Title: Mapk9 – Mitogen-activated protein kinase 9 in Mus musculus

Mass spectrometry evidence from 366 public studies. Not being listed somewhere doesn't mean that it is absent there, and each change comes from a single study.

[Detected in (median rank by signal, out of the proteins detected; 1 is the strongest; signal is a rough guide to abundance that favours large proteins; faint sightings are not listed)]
- reticulocytes; rank 690 of 1900 (1 study)
- brainstem; rank 1200 of 5000 (2 studies, 1200 to 1300)
- midbrain; rank 1300 of 5100 (1 study)
- nucleus pulposus; rank 1200 of 4300 (1 study)
- forebrain; rank 1600 of 7600 (1 study)
- rectus femoris muscle; rank 990 of 2700 (1 study)
- late 2-cell embryo; rank 1400 of 5200 (2 studies, 1300 to 1400)
- Paneth cells (Mus musculus with Salmonella enterica); rank 1300 of 4600 (1 study)
- Paneth cells; rank 1400 of 4600 (1 study)
- pancreas; rank 1900 of 7400 (2 studies, 740 to 3000)
- late 1-cell embryo; rank 1600 of 5200 (2 studies, 1500 to 1700)
- spermatocytes; rank 1800 of 7000 (1 study)
- MII oocytes; rank 1600 of 5200 (2 studies, 1500 to 1700)
- spermatogonia; rank 2000 of 7300 (1 study)
- IMG microglial cells; rank 2200 of 7700 (2 studies, 1200 to 3200)
- gastrocnemius muscle; rank 1600 of 4100 (3 studies, 610 to 1800)
- cultured hippocampal neurons; rank 1700 of 4400 (1 study)
- sciatic nerve; rank 2200 of 6700 (4 studies, 1900 to 2600)
- testis; rank 2200 of 6600 (6 studies, 1600 to 2800)
- nucleus accumbens; rank 2000 of 5400 (1 study)
- hippocampal neurons; rank 2500 of 8000 (1 study)
- hypothalamus; rank 2000 of 5100 (6 studies, 170 to 2600)
- dorsal root ganglion; rank 2500 of 7900 (3 studies, 2200 to 3200)
- lens fiber cells; rank 1400 of 2400 (1 study)
- preosteoclasts; rank 2100 of 5600 (1 study)
- gastric epithelial cells; rank 1900 of 4400 (1 study)
- iKras PDAC cells; rank 2100 of 5100 (1 study)
- B16 cells; rank 2200 of 5600 (1 study)
- submandibular gland; rank 1800 of 3900 (1 study)
- visceral adipose tissue; rank 2700 of 8700 (1 study)
- kidney glomerulus; rank 2800 of 8800 (1 study)
- oocytes; rank 1800 of 3700 (3 studies, 1300 to 2000)
- right atrium; rank 2200 of 5500 (2 studies, 2100 to 2300)
- left atrium; rank 2200 of 5300 (2 studies, 2000 to 2300)
- colon (Mus musculus with Citrobacter rodentium); rank 2100 of 4700 (1 study)
- preCFU-E bone marrow progenitors; rank 2000 of 4400 (1 study)
- muscle-tendon junction; rank 1800 of 3400 (1 study)
- neuroblastoma tumor; rank 2800 of 8200 (2 studies, 1800 to 3700)
- intestinal epithelial cells; rank 2600 of 7300 (1 study)
- striatum; rank 2400 of 6100 (6 studies, 920 to 3900)
- prefrontal cortex; rank 2400 of 6200 (3 studies, 2300 to 3700)
- subcutaneous adipose tissue; rank 2900 of 8700 (1 study)
- thoracic aorta; rank 2800 of 7900 (1 study)
- brain; rank 2400 of 5800 (32 studies, middle half 2000 to 3200)
- ventral tegmental area; rank 1800 of 3200 (1 study)
- gastruloids; rank 2300 of 5000 (1 study)
- soleus muscle; rank 2200 of 4900 (4 studies, 1300 to 3000)
- lung; rank 2500 of 6000 (16 studies, middle half 2200 to 2900)
- cultured microglia; rank 2700 of 7000 (1 study)
- brain endothelial cells; rank 2600 of 6400 (2 studies, 2100 to 3200)
- cortical thymic epithelial cells; rank 1800 of 2900 (1 study)
- mast cells; rank 2700 of 6600 (1 study)
- gonadal white adipocytes; rank 2900 of 7600 (1 study)
- skeletal muscle; rank 2100 of 3700 (8 studies, middle half 1800 to 2700)
- granulosa cells; rank 1900 of 3200 (1 study)
- preMegE bone marrow progenitors; rank 2200 of 4200 (1 study)
- peritoneal macrophages; rank 2800 of 6800 (1 study)
- spleen; rank 2700 of 6300 (10 studies, middle half 2300 to 3300)
- tibialis anterior muscle; rank 1900 of 3000 (1 study)
- forebrain excitatory neurons; rank 2300 of 4700 (1 study)
- round spermatids; rank 2700 of 6100 (2 studies, 2600 to 2800)
- heart; rank 2400 of 4900 (12 studies, middle half 2000 to 2800)
- liver; rank 2600 of 5700 (52 studies, middle half 2200 to 3000)
- reprogrammed hepatocytes; rank 2200 of 3800 (1 study)
- ovary; rank 2900 of 6900 (2 studies)
- spinal cord macrophages; rank 3200 of 8400 (1 study)
- BV-2 cells; rank 3000 of 7100 (2 studies, 2700 to 3200)
- immortalized macrophages; rank 2500 of 4900 (1 study)
- spinal cord; rank 2000 of 3300 (3 studies, 1400 to 2200)
- sublingual gland; rank 2200 of 3900 (1 study)
- right ventricle; rank 2500 of 4900 (3 studies, 2400 to 3400)
- thymus; rank 3100 of 7800 (3 studies, 1800 to 3600)
- cerebrospinal fluid; rank 1900 of 2800 (1 study)
- RAW264.7 cells; rank 2600 of 5100 (4 studies, 1800 to 3500)
- bone marrow; rank 3100 of 7600 (2 studies, 3000 to 3300)
- retina; rank 2600 of 5300 (6 studies, 2000 to 3900)
- calvarial osteoblasts; rank 2500 of 4800 (1 study)
- NIH-3T3 cells; rank 2800 of 5800 (4 studies, 2400 to 4600)
- bone marrow-derived macrophages; rank 2900 of 6300 (5 studies, 1700 to 4300)
- tenocytes; rank 2900 of 6200 (1 study)
- fibroblasts; rank 3300 of 7900 (1 study)
- thalamus; rank 3500 of 8800 (1 study)
- tendon; rank 2200 of 3600 (1 study)
- hippocampus; rank 2900 of 5800 (15 studies, middle half 2200 to 3300)
- liver sinusoidal endothelial cells; rank 3000 of 6500 (1 study)
- cardiac outflow tract; rank 3000 of 6200 (1 study)
- LM3 cells; rank 2800 of 5800 (1 study)
- heart left ventricle; rank 2600 of 4700 (2 studies, 2500 to 2600)
- microglia; rank 3000 of 6300 (7 studies, 1400 to 3500)
- cortical astrocytes; rank 3100 of 6500 (1 study)
- Hepa 1-6 cells; rank 3000 of 6100 (2 studies, 2800 to 3200)
- blood myeloid cells; rank 2900 of 6000 (1 study)
- activated B cells; rank 3300 of 7800 (2 studies, 2700 to 3900)
- muscle; rank 2200 of 3500 (2 studies, 2200 to 2300)
- ML-1 cells; rank 3200 of 7000 (1 study)
- primary neurons; rank 3600 of 9200 (1 study)
- cancer-associated fibroblasts; rank 2800 of 5500 (1 study)
- lymph node T cells; rank 3200 of 7000 (1 study)
- natural killer cells; rank 2600 of 4600 (2 studies)
- embryonic fibroblasts; rank 3200 of 6900 (8 studies, middle half 2000 to 3500)
- naive CD4+ T cells; rank 2600 of 4500 (1 study)
- brown adipose tissue; rank 3000 of 6000 (5 studies, 2500 to 3800)
- C2C12 cells; rank 3300 of 7200 (1 study)
- pancreatic islets; rank 3300 of 7200 (4 studies, 3000 to 3500)
- embryo head; rank 3400 of 7400 (1 study)
- cerebral cortex; rank 3200 of 6500 (10 studies, middle half 2500 to 3900)
- left ventricle; rank 2800 of 4900 (3 studies, 2600 to 3200)
- CD4+ T cells; rank 3300 of 7100 (6 studies, 1800 to 4700)
- liver endothelial cells; rank 2600 of 4100 (1 study)
- hepatoma cells; rank 3800 of 8600 (1 study)
- LLC cells; rank 3000 of 5500 (1 study)
- large intestine; rank 3500 of 7300 (1 study)
- bone marrow inflammatory monocytes; rank 3400 of 6700 (1 study)
- Neuro-2a cells; rank 3600 of 7200 (2 studies, 3500 to 3600)
- bone marrow monocytes; rank 2700 of 4100 (1 study)
- adipose tissue; rank 3400 of 6500 (1 study)
- lung fibroblasts; rank 3600 of 7100 (1 study)
- Th2 cells; rank 3600 of 7200 (2 studies, 3200 to 3900)
- kidney; rank 3400 of 6300 (14 studies, middle half 3000 to 3500)
- NSC-34 cells; rank 3400 of 6300 (1 study)
- cytotoxic T cells; rank 3500 of 6700 (4 studies, 3400 to 3600)
- bEnd.3 cells; rank 3100 of 5300 (2 studies, 2700 to 3600)
- induced regulatory T cells; rank 2600 of 3800 (1 study)
- cerebellum; rank 3500 of 6700 (4 studies, 2800 to 3800)
- colon; rank 4000 of 8700 (2 studies, 1400 to 6700)
- embryonic stem cells; rank 3300 of 5700 (11 studies, middle half 2900 to 3900)
- CD8+ T cells; rank 3600 of 6900 (8 studies, middle half 2500 to 3800)
- gonadal adipose tissue; rank 3500 of 6400 (1 study)
- stomach; rank 3800 of 7700 (3 studies, 3400 to 3800)
- muscle stem cells; rank 3600 of 6900 (1 study)
- intestine; rank 3800 of 7600 (3 studies, 2400 to 4200)
- pluripotent stem cells; rank 3700 of 7000 (1 study)
- immortalized bone marrow-derived macrophages; rank 2900 of 4400 (1 study)
- cortical neurons; rank 3700 of 6900 (3 studies, 2500 to 4700)
- astrocytes; rank 3700 of 6800 (2 studies, 3000 to 4300)
- N9 microglia; rank 3500 of 6300 (1 study)
- epididymal white adipose tissue; rank 3500 of 6200 (3 studies, 2200 to 3700)
- colon epithelial cells; rank 3900 of 7300 (2 studies, 3100 to 4600)
- small intestine; rank 3500 of 6000 (2 studies, 2600 to 4500)
- Ba/F3 cells; rank 3200 of 4900 (1 study)
- blood progenitor cells; rank 4200 of 8300 (1 study)
- lung adenocarcinoma cells; rank 3500 of 5500 (1 study)
- forearm bone; rank 3700 of 6400 (1 study)
- glomeruli; rank 4600 of 9700 (1 study)
- kidney tubules; rank 3800 of 6600 (1 study)
- pancreatic cancer cells; rank 4000 of 7100 (1 study)
- subcutaneous white adipose tissue; rank 3700 of 6100 (3 studies, 2000 to 4000)
- posterior presomitic mesoderm; rank 4100 of 7400 (1 study)
- B16-F10 cells; rank 4100 of 7400 (1 study)
- B cells; rank 3700 of 6000 (1 study)
- diaphragm; rank 3700 of 6100 (1 study)
- spinal cord neural stem cells; rank 3500 of 5400 (1 study)
- spleen B cells; rank 3700 of 5900 (2 studies, 3400 to 4000)
- femur; rank 3800 of 6200 (1 study)
- primary myoblasts; rank 3700 of 6000 (1 study)
- anterior presomitic mesoderm; rank 4200 of 7500 (1 study)
- paw skin; rank 4100 of 6900 (2 studies, 3900 to 4300)
- hematopoietic progenitor cells; rank 4100 of 6600 (1 study)
- distal colon; rank 3900 of 6000 (1 study)
- somites; rank 4400 of 7500 (1 study)
- γδT17 cells; rank 4000 of 6100 (1 study)
- splenic red pulp macrophages; rank 4100 of 6400 (1 study)
- T cells; rank 4300 of 6800 (2 studies, 3300 to 5200)
- proximal colon; rank 4000 of 5900 (1 study)
- MutuDC cells; rank 4200 of 6400 (1 study)
- mini-oocytes; rank 4100 of 6000 (1 study)
- MH22a cells; rank 4200 of 6300 (1 study)
- Th17 cells; rank 4200 of 6000 (1 study)
- podocytes; rank 4600 of 7400 (1 study)
- spinal cord stem cell cultures; rank 4800 of 7700 (1 study)

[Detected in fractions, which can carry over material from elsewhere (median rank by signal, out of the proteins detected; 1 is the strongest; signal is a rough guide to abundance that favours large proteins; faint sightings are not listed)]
- striatum, synaptosomes; rank 1000 of 7800 (1 study)
- bone marrow, cytoplasm; rank 1400 of 8000 (1 study)
- heart left ventricle, soluble fraction; rank 1300 of 5500 (1 study)
- small intestinal epithelial cells, cytosol; rank 1300 of 4900 (1 study)
- gastrocnemius muscle, soluble fraction; rank 1300 of 4300 (1 study)
- cerebral cortex, cytosol; rank 2100 of 8200 (1 study)
- hippocampus, cytosol; rank 2200 of 7800 (1 study)

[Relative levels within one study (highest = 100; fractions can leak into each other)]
- 4-cell embryo 100, late 2-cell embryo 94, 8-cell embryo 85, MII oocytes 74, down to blastocyst 45
- brain 100, spleen 56, skeletal muscle 51, small intestine 51, down to kidney 27
- sciatic nerve 100, dorsal root ganglion 75, dorsal spinal cord 63, paw skin 24
- fractions of neural stem cells: cytosol 100, whole 66, nucleus 36

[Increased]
- Myc knockout vs control [splenic follicular B cells from mice, sorted and activated in culture with anti-IgM and IL-4 for 24 h]: 1.8-fold (n=3)
- hepatocyte-specific HyD-LIR-Venus expression (Alb-Cre) vs HyD-LIR flox/flox control without Cre [livers of 5-week-old HyD-LIR flox/flox mice]: 1.4-fold

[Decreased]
- FOXO inhibitor vs none, both with L-carnitine under mTOR inhibitor for 5 days [single pre-implantation mouse embryos]: quantified only in 5 d mTORi + carnitine (n=5)
- CYLD-deficient vs wild-type, day 3 of reprogramming [mouse embryonic fibroblasts and early iPSC colonies during reprogramming with Yamanaka factors]: 1.9-fold (n=3)
- CYLD-deficient vs wild-type, day 4 of reprogramming [mouse embryonic fibroblasts and early iPSC colonies during reprogramming with Yamanaka factors]: 2.4-fold (n=3)
- 24 h of epiblast-like cell induction vs untreated [mouse embryonic stem cells (E14TG2a) differentiated towards epiblast-like cells]: 1.6-fold (n=4)
- 48 h of epiblast-like cell induction vs untreated [mouse embryonic stem cells (E14TG2a) differentiated towards epiblast-like cells]: 1.8-fold (n=4)
- 72 h of epiblast-like cell induction vs untreated [mouse embryonic stem cells (E14TG2a) differentiated towards epiblast-like cells]: 1.6-fold (n=4)
- COX10 knockout vs wild type [gastrocnemius muscle of adult male mice]: 2.4-fold (n=3)
- Pam3CSK4 (100 ng/mL, 6 h) vs untreated [immortalized bone-marrow-derived macrophages from mice]: 2.7-fold (n=3)
- Pam3CSK4 priming then transfected Kdo2-lipid A vs untreated [immortalized bone-marrow-derived macrophages from mice]: 1.7-fold (n=3)
- Pam3CSK4 priming then transfected lipid IVa vs untreated [immortalized bone-marrow-derived macrophages from mice]: 1.8-fold (n=3)
- LPS (24 h) vs untreated, in MARCKS knockout cells [immortalized mouse macrophages with CRISPR MARCKS knockout]: 2-fold (n=3)
- Nedd4-2 conditional knockout vs control, both on vehicle food [lungs of adult mice with doxycycline-inducible Nedd4-2 deletion in lung epithelial cells and littermate controls]: 1.7-fold (n=8)
- osmotic stress (sucrose 450 mosm/L, 24 h) vs control medium, both mock transfected [mouse embryonic fibroblast (MEF) cells]: 1.8-fold (n=5)

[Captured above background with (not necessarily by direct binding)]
- Advillin-Cre TurboID vs Cre-negative control, both given biotin water [streptavidin pull-downs from L3-L5 dorsal root ganglia of adult mice fed biotin water]: quantified only in TurboID neurons (n=8)
- Anxa1-Cre APEX2 pull-down vs Cre-negative control, Lrrk2 G2019S vehicle [streptavidin pull-downs of APEX2-biotinylated proteins from the substantia nigra pars compacta of adult mice with Anxa1-Cre-targeted dopamine neurons]: 5.7-fold (n=3)

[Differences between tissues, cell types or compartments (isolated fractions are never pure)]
- cTECs vs mTECs [Mus musculus]: 1.3-fold higher (n=3)
- kidney vs brain [Mus musculus]: 1.6-fold lower (n=2)
- left atrium vs left ventricle [heart tissue of mice]: 1.5-fold higher (n=3)
- Lgr5-high cells vs Lgr5-low cells [Mus musculus]: 1.9-fold higher (n=12)
- nucleus vs whole cell input [mouse neural stem cells]: 1.9-fold lower (n=4)
- nucleus vs cytosol [mouse neural stem cells]: 2.8-fold lower (n=4)

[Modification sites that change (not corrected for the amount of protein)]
- T183 and/or Y185 phosphorylation (Q9WTU6): ruxolitinib and EPO vs EPO alone, wild-type JAK2 [mouse Ba/F3 pro-B cells expressing JAK2]: 1.8-fold lower (n=4)
- Y185 phosphorylation (Q9WTU6): partial hepatectomy vs control [liver of mice]: 1.8-fold higher (n=7)
- Y185 phosphotyrosine (Q9WTU6): Fgfr2 lacking exon 18 vs full-length Fgfr2 [mouse NMuMG mammary epithelial cells stably expressing the indicated construct]: 2.3-fold lower (n=3)